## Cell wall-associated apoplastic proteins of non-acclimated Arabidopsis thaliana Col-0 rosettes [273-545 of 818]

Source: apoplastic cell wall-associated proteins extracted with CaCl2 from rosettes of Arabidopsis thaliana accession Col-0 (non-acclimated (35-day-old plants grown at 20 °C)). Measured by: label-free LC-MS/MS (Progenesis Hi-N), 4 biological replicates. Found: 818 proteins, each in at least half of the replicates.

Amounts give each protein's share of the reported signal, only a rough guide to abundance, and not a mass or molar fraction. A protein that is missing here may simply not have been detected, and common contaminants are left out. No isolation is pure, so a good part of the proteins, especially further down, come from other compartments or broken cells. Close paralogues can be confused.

CRK9 Putative cysteine-rich receptor-like protein kinase 9 | 260 ppm
PPA6 Soluble inorganic pyrophosphatase 6, chloroplastic | 260 ppm
GSA1 Glutamate-1-semialdehyde 2,1-aminomutase 1, chloroplastic | 260 ppm
At4g23500 Pectin lyase-like superfamily protein | 250 ppm
EGC2 EG45-like domain containing protein 2 | 250 ppm
GLDP2 Glycine dehydrogenase (decarboxylating) 2, mitochondrial | 250 ppm
NDPK3 Nucleoside diphosphate kinase III, chloroplastic/mitochondrial | 250 ppm
BAS1 2-Cys peroxiredoxin BAS1, chloroplastic | 250 ppm
BGAL3 Beta-galactosidase 3 | 240 ppm
PAP26 Bifunctional purple acid phosphatase 26 | 240 ppm
PER71 Peroxidase 71 | 240 ppm
AT1G29050.1 TRICHOME BIREFRINGENCE-LIKE 38 | 240 ppm
At4g10300 RmlC-like cupins superfamily protein | 240 ppm
CYTC-2 Cytochrome c-2 | 240 ppm
CP29A 29 kDa ribonucleoprotein, chloroplastic | 240 ppm
HEMB1 Delta-aminolevulinic acid dehydratase 1, chloroplastic | 240 ppm
SQD1 UDP-sulfoquinovose synthase, chloroplastic | 240 ppm
OASA1 Cysteine synthase 1 | 240 ppm
At2g24280 alpha/beta-Hydrolases superfamily protein | 240 ppm
At4g20840 Berberine bridge enzyme-like 21 | 230 ppm
JAL35 Jacalin-related lectin 35 | 230 ppm
AOR NADPH-dependent alkenal/one oxidoreductase, chloroplastic | 230 ppm
At1g18250 Thaumatin-like protein | 230 ppm
WIN1 Acetylornithine aminotransferase, chloroplastic/mitochondrial | 230 ppm
At2g34810 Berberine bridge enzyme-like 16 | 230 ppm
RUB1 Ubiquitin-NEDD8-like protein RUB1 | 220 ppm
At3g25700 Eukaryotic aspartyl protease family protein | 220 ppm
MLP43 MLP-like protein 43 | 220 ppm
ML3 MD-2-related lipid-recognition protein 3 | 220 ppm
GAPA1 Glyceraldehyde-3-phosphate dehydrogenase GAPA1, chloroplastic | 220 ppm
PER52 Peroxidase 52 | 220 ppm
At5g10770 Aspartyl protease family protein At5g10770 | 210 ppm
EP3 Endochitinase EP3 | 210 ppm
APF2 Aspartyl protease family protein 2 | 210 ppm
GSTU19 Glutathione S-transferase U19 | 210 ppm
CPN60A1 Chaperonin 60 subunit alpha 1, chloroplastic | 210 ppm
At5g23400 Leucine-rich repeat (LRR) family protein | 210 ppm
At3g61490 Pectin lyase-like superfamily protein | 200 ppm
RRF Ribosome-recycling factor, chloroplastic | 200 ppm
At1g13130 Cellulase (glycosyl hydrolase family 5) protein | 200 ppm
At5g16400 Thioredoxin F2, chloroplastic | 200 ppm
MAN6 Mannan endo-1,4-beta-mannosidase 6 | 200 ppm
MOD1 Enoyl-[acyl-carrier-protein] reductase [NADH], chloroplastic | 200 ppm
At4g23670 Polyketide cyclase/dehydrase and lipid transport superfamily protein | 200 ppm
PER19 Peroxidase 19 | 200 ppm
At5g45670 GDSL esterase/lipase At5g45670 | 200 ppm
HEMC Porphobilinogen deaminase, chloroplastic | 200 ppm
AAO L-ascorbate oxidase | 200 ppm
PAE3 Pectin acetylesterase 3 | 190 ppm
TL17 Thylakoid lumenal 17.4 kDa protein, chloroplastic | 190 ppm
At4g11175 Translation initiation factor IF-1, chloroplastic | 190 ppm
EXL2 Protein EXORDIUM-like 2 | 190 ppm
PLAT2 PLAT domain-containing protein 2 | 190 ppm
AT1G66410.1 calmodulin 4 | 190 ppm
CRSP CO(2)-response secreted protease | 190 ppm
EXPA10 Expansin-A10 | 180 ppm
RPL6A Large ribosomal subunit protein eL6z | 180 ppm
At3g14920 Peptide-N4-(N-acetyl-beta-glucosaminyl)asparagine amidase A protein | 180 ppm
ENODL15 Early nodulin-like protein 15 | 180 ppm
HSP70-6 Heat shock 70 kDa protein 6, chloroplastic | 180 ppm
At4g16563 Probable aspartyl protease At4g16563 | 180 ppm
At3g11780 MD-2-related lipid recognition domain-containing protein / ML domain-containing protein | 180 ppm
PME51 Probable pectinesterase/pectinesterase inhibitor 51 | 180 ppm
At1g54790 GDSL esterase/lipase At1g54790 | 180 ppm
LPD2 Dihydrolipoyl dehydrogenase 2, mitochondrial | 180 ppm
At1g78040 Pollen Ole e 1 allergen and extensin family protein | 180 ppm
At5g10160 Thioesterase superfamily protein | 170 ppm
ENODL13 Early nodulin-like protein 13 | 170 ppm
At5g63180 Probable pectate lyase 22 | 170 ppm
PATL1 Patellin-1 | 170 ppm
BG2 Glucan endo-1,3-beta-glucosidase, acidic isoform | 170 ppm
PER32 Peroxidase 32 | 170 ppm
PMDH2 Malate dehydrogenase 2, peroxisomal | 170 ppm
EXPA3 Expansin-A3 | 170 ppm
MEE23 Monolignol oxidoreductase AtBBE-like 15 | 170 ppm
At3g48460 GDSL esterase/lipase At3g48460 | 170 ppm
PMDH1 Malate dehydrogenase 1, peroxisomal | 170 ppm
FSD1 Superoxide dismutase [Fe] 1, chloroplastic | 170 ppm
ACR11 ACT domain-containing protein ACR11 | 170 ppm
FBA3 Fructose-bisphosphate aldolase 3, chloroplastic | 160 ppm
PAE9 Pectin acetylesterase 9 | 160 ppm
XTH6 Probable xyloglucan endotransglucosylase/hydrolase protein 6 | 160 ppm
RPE Ribulose-5-phosphate-3-epimerase, chloroplastic | 160 ppm
THI1 Thiamine thiazole synthase, chloroplastic | 160 ppm
EXL1 Protein EXORDIUM-like 1 | 160 ppm
PETs Polyprotein of EF-Ts, chloroplastic | 160 ppm
At5g41050 Pollen Ole e 1 allergen and extensin family protein | 160 ppm
MP3 Probable steroid-binding protein 3 | 160 ppm
RGP2 UDP-arabinopyranose mutase 2 | 160 ppm
At2g45180 Bifunctional inhibitor/lipid-transfer protein/seed storage 2S albumin superfamily protein | 160 ppm
At1g78860 EP1-like glycoprotein 4 | 150 ppm
At1g43560 Thioredoxin Y2, chloroplastic | 150 ppm
PME25 Probable pectinesterase/pectinesterase inhibitor 25 | 150 ppm
CEL1 Endoglucanase 8 | 150 ppm
TMK3 Receptor-like kinase TMK3 | 150 ppm
ALDH11A3 NADP-dependent glyceraldehyde-3-phosphate dehydrogenase | 150 ppm
DIR14 Dirigent protein 14 | 150 ppm
EBP1 ERBB-3 BINDING PROTEIN 1 | 150 ppm
ASP5 Aspartate aminotransferase, chloroplastic | 140 ppm
GDCST Aminomethyltransferase, mitochondrial | 140 ppm
At5g48490 Bifunctional inhibitor/lipid-transfer protein/seed storage 2S albumin superfamily protein | 140 ppm
At5g08670 ATP synthase subunit beta-1, mitochondrial | 140 ppm
GAPC2 Glyceraldehyde-3-phosphate dehydrogenase GAPC2, cytosolic | 140 ppm
FKBP16-3 Peptidyl-prolyl cis-trans isomerase FKBP16-3, chloroplastic | 140 ppm
BGAL12 Beta-galactosidase 12 | 140 ppm
CYP18-4 Peptidyl-prolyl cis-trans isomerase CYP18-4 | 140 ppm
At5g39570 Uncharacterized protein At5g39570 | 140 ppm
VHA-A V-type proton ATPase catalytic subunit A | 140 ppm
CYTB5-E Cytochrome b5 isoform E | 140 ppm
At2g14610 Pathogenesis-related protein 1 | 140 ppm
At3g24170 Glutathione reductase, cytosolic | 140 ppm
GASA7 Gibberellin-regulated protein 7 | 140 ppm
At5g19110 Eukaryotic aspartyl protease family protein | 140 ppm
PME34 Probable pectinesterase/pectinesterase inhibitor 34 | 140 ppm
FDH1 Formate dehydrogenase, chloroplastic/mitochondrial | 140 ppm
ANN1 Annexin D1 | 140 ppm
RPS6B Small ribosomal subunit protein eS6y | 130 ppm
GRXC4 Glutaredoxin-C4 | 130 ppm
At5g38940 Germin-like protein subfamily 1 member 11 | 130 ppm
CLPC1 Chaperone protein ClpC1, chloroplastic | 130 ppm
AT5G66920.1 SKU5 similar 17 | 130 ppm
At1g65900 unknown protein | 130 ppm
VLN2 Villin-2 | 130 ppm
At5g24490 30S ribosomal protein, putative | 130 ppm
LTP4 Non-specific lipid-transfer protein 4 | 130 ppm
ADH2 Alcohol dehydrogenase class-3 | 130 ppm
PSBQ2 Oxygen-evolving enhancer protein 3-2, chloroplastic | 130 ppm
PLAT1 PLAT domain-containing protein 1 | 130 ppm
RGP1 UDP-arabinopyranose mutase 1 | 120 ppm
ENO2 Bifunctional enolase 2/transcriptional activator | 120 ppm
At3g18050 unknown protein | 120 ppm
At5g21105 Plant L-ascorbate oxidase | 120 ppm
APS1 Glucose-1-phosphate adenylyltransferase small subunit, chloroplastic | 120 ppm
AGAL2 Alpha-galactosidase 2 | 120 ppm
At1g21090 Cupredoxin superfamily protein | 120 ppm
EMB2360 Glutathione reductase, chloroplastic | 120 ppm
At1g24360 3-oxoacyl-[acyl-carrier-protein] reductase, chloroplastic | 120 ppm
PME44 Probable pectinesterase/pectinesterase inhibitor 44 | 120 ppm
RPL19A Large ribosomal subunit protein eL19x | 120 ppm
SKU5 Monocopper oxidase-like protein SKU5 | 120 ppm
At5g48900 Probable pectate lyase 20 | 120 ppm
IF3-2 Translation initiation factor IF3-2, chloroplastic | 110 ppm
CuAOgamma2 Amine oxidase [copper-containing] gamma 2 | 110 ppm
At3g05180 GDSL esterase/lipase At3g05180 | 110 ppm
PGK3 Phosphoglycerate kinase 3, cytosolic | 110 ppm
At1g67750 Probable pectate lyase 5 | 110 ppm
At4g22485 Bifunctional inhibitor/lipid-transfer protein/seed storage 2S albumin superfamily protein | 110 ppm
PAG1 Proteasome subunit alpha type-3 | 110 ppm
MSD1 Superoxide dismutase [Mn] 1, mitochondrial | 110 ppm
At3g15020 Malate dehydrogenase 2, mitochondrial | 110 ppm
At1g12570 Glucose-methanol-choline (GMC) oxidoreductase family protein | 110 ppm
PLA2-ALPHA Phospholipase A2-alpha | 110 ppm
CYCLASE1 Cyclase-like protein 1 | 110 ppm
SFGH S-formylglutathione hydrolase | 110 ppm
OASB Cysteine synthase, chloroplastic/chromoplastic | 110 ppm
RPL9B Large ribosomal subunit protein uL6z/uL6y | 100 ppm
At1g07920 GTP binding Elongation factor Tu family protein | 100 ppm
SBT1.5 Subtilisin-like protease SBT1.5 | 100 ppm
BGLU40 Beta-glucosidase 40 | 100 ppm
CP33 RNA-binding protein CP33, chloroplastic | 100 ppm
RH3 DEAD-box ATP-dependent RNA helicase 3, chloroplastic | 100 ppm
CYFBP Fructose-1,6-bisphosphatase, cytosolic | 100 ppm
COR15B Protein COLD-REGULATED 15B, chloroplastic | 100 ppm
RPL10 Large ribosomal subunit protein uL10c | 100 ppm
KIN2 Stress-induced protein KIN2 | 100 ppm
FUC1 Alpha-L-fucosidase 1 | 100 ppm
At5g40020 Pathogenesis-related thaumatin superfamily protein | 100 ppm
PER39 Peroxidase 39 | 100 ppm
YCF54 Protein YCF54, chloroplastic | 99 ppm
ARGAH2 Arginase 2, chloroplastic/mitochondrial | 97 ppm
At3g08740 elongation factor P (EF-P) family protein | 97 ppm
At2g21250 NAD(P)-linked oxidoreductase superfamily protein | 95 ppm
GDH2 Glutamate dehydrogenase 2 | 95 ppm
SCPL20 Serine carboxypeptidase-like 20 | 94 ppm
PER62 Peroxidase 62 | 94 ppm
FKBP15-2 Peptidyl-prolyl cis-trans isomerase FKBP15-2 | 94 ppm
RPS15AA Small ribosomal subunit protein uS8z/uS8w | 94 ppm
CPEFG Elongation factor G, chloroplastic | 94 ppm
PLDALPHA1 Phospholipase D alpha 1 | 94 ppm
At1g04420 NAD(P)-linked oxidoreductase superfamily protein | 94 ppm
At3g07470 Protein of unknown function, DUF538 | 93 ppm
NIR1 Ferredoxin--nitrite reductase, chloroplastic | 93 ppm
PDH-E1 ALPHA Pyruvate dehydrogenase E1 component subunit alpha-3, chloroplastic | 93 ppm
LAP1 Leucine aminopeptidase 1 | 92 ppm
At5g44390 Berberine bridge enzyme-like 25 | 92 ppm
ATHX Thioredoxin X, chloroplastic | 92 ppm
At1g04800 glycine-rich protein | 91 ppm
GDPDL3 Glycerophosphodiester phosphodiesterase GDPDL3 | 90 ppm
At4g34480 Glucan endo-1,3-beta-glucosidase 7 | 90 ppm
PER21 Peroxidase 21 | 89 ppm
GDPDL1 Glycerophosphodiester phosphodiesterase GDPDL1 | 89 ppm
At1g30720 Berberine bridge enzyme-like 10 | 89 ppm
FBA8 Fructose-bisphosphate aldolase 8, cytosolic | 88 ppm
VHA-E1 V-type proton ATPase subunit E1 | 88 ppm
PME35 Probable pectinesterase/pectinesterase inhibitor 35 | 87 ppm
DAP LL-diaminopimelate aminotransferase, chloroplastic | 87 ppm
MS2 5-methyltetrahydropteroyltriglutamate--homocysteine methyltransferase 2 | 87 ppm
SBT1.4 Subtilisin-like protease SBT1.4 | 87 ppm
ACX1 Peroxisomal acyl-coenzyme A oxidase 1 | 87 ppm
At1g67280 Probable lactoylglutathione lyase, chloroplastic | 86 ppm
PER47 Peroxidase 47 | 86 ppm
GAPA2 Glyceraldehyde-3-phosphate dehydrogenase GAPA2, chloroplastic | 85 ppm
SBT2.5 Subtilisin-like protease SBT2.5 | 85 ppm
HEL Hevein-like preproprotein | 85 ppm
DHAD Dihydroxy-acid dehydratase, chloroplastic | 84 ppm
PER50 Peroxidase 50 | 84 ppm
At2g44920 Thylakoid lumenal 15 kDa protein 1, chloroplastic | 84 ppm
APM1 Aminopeptidase M1 | 84 ppm
At3g26720 Alpha-mannosidase At3g26720 | 83 ppm
GRF9 14-3-3-like protein GF14 mu | 83 ppm
RNS1 Ribonuclease 1 | 83 ppm
GSTL3 Glutathione S-transferase L3 | 82 ppm
GRF3 14-3-3-like protein GF14 psi | 82 ppm
PSBO2 Oxygen-evolving enhancer protein 1-2, chloroplastic | 82 ppm
BG3 Probable glucan endo-1,3-beta-glucosidase BG3 | 81 ppm
ALDH2C4 Aldehyde dehydrogenase family 2 member C4 | 81 ppm
PMEI3 Pectinesterase inhibitor 3 | 81 ppm
GGAT1 Glutamate--glyoxylate aminotransferase 1 | 81 ppm
RPL18AD Large ribosomal subunit protein eL20w | 81 ppm
At3g05900 neurofilament protein-related | 80 ppm
At1g30730 Berberine bridge enzyme-like 11 | 79 ppm
MPA1 Puromycin-sensitive aminopeptidase | 79 ppm
AT2G04039.1 unknown protein | 79 ppm
At4g29270 HAD superfamily, subfamily IIIB acid phosphatase | 78 ppm
PAP10 Purple acid phosphatase 10 | 77 ppm
RPL6C Large ribosomal subunit protein eL6x | 77 ppm
At5g19860 Protein of unknown function, DUF538 | 77 ppm
NCER2 Neutral ceramidase 2 | 76 ppm
HSP70-7 Heat shock 70 kDa protein 7, chloroplastic | 76 ppm
At5g64130 cAMP-regulated phosphoprotein 19-related protein | 75 ppm
AIM1 Peroxisomal fatty acid beta-oxidation multifunctional protein AIM1 | 75 ppm
PER3 Peroxidase 3 | 74 ppm
CYP38 Peptidyl-prolyl cis-trans isomerase CYP38, chloroplastic | 74 ppm
XTH24 Xyloglucan endotransglucosylase/hydrolase protein 24 | 74 ppm
At2g15220 Plant basic secretory protein (BSP) family protein | 74 ppm
atpA ATP synthase subunit alpha, chloroplastic | 73 ppm
GRF7 14-3-3-like protein GF14 nu | 73 ppm
PME18 Pectinesterase/pectinesterase inhibitor 18 | 73 ppm
ALAAT1 Alanine aminotransferase 1, mitochondrial | 72 ppm
GLB1 Nitrogen regulatory protein P-II homolog | 72 ppm
THIC Phosphomethylpyrimidine synthase, chloroplastic | 72 ppm
At5g26330 Cupredoxin superfamily protein | 72 ppm
AO1 Primary amine oxidase 1 | 72 ppm
At3g23600 alpha/beta-Hydrolases superfamily protein | 71 ppm
PURA Adenylosuccinate synthetase, chloroplastic | 71 ppm
At5g67130 PI-PLC X domain-containing protein At5g67130 | 70 ppm
PAE6 Pectin acetylesterase 6 | 70 ppm
PAE7 Pectin acetylesterase 7 | 69 ppm
WCRKC1 Thioredoxin-like 3-1, chloroplastic | 69 ppm
GRF2 14-3-3-like protein GF14 omega | 69 ppm
FBA5 Fructose-bisphosphate aldolase 5, cytosolic | 68 ppm
BnCYP86-2 | 68 ppm
PER63 Peroxidase 63 | 68 ppm
At2g35010 Thioredoxin O1, mitochondrial | 68 ppm
EXPB1 Expansin-B1 | 67 ppm
HSP90-5 Heat shock protein 90-5, chloroplastic | 67 ppm
HEME2 Uroporphyrinogen decarboxylase 2, chloroplastic | 66 ppm
At4g30140 GDSL esterase/lipase At4g30140 | 66 ppm
GLIP5 GDSL esterase/lipase 5 | 66 ppm
SIR Assimilatory sulfite reductase (ferredoxin), chloroplastic | 65 ppm
BGLU23 Beta-glucosidase 23 | 65 ppm
At4g12900 Gamma interferon responsive lysosomal thiol (GILT) reductase family protein | 64 ppm
At4g36190 Serine carboxypeptidase S28 family protein | 64 ppm
SCPL51 Serine carboxypeptidase-like 51 | 64 ppm
XCP1 Cysteine protease XCP1 | 64 ppm
RBG2 Glycine-rich RNA-binding protein 2, mitochondrial | 63 ppm
At5g19580 glyoxal oxidase-related protein | 63 ppm
PAE1 Proteasome subunit alpha type-5-A | 63 ppm
CCaP1 Cytosolic calcium-binding protein 1 | 63 ppm
DCD Bifunctional D-cysteine desulfhydrase/1-aminocyclopropane-1-carboxylate deaminase, mitochondrial | 62 ppm
SUMO1 Small ubiquitin-related modifier 1 | 62 ppm
TBL37 Protein trichome birefringence-like 37 | 62 ppm
COR15A Protein COLD-REGULATED 15A, chloroplastic | 62 ppm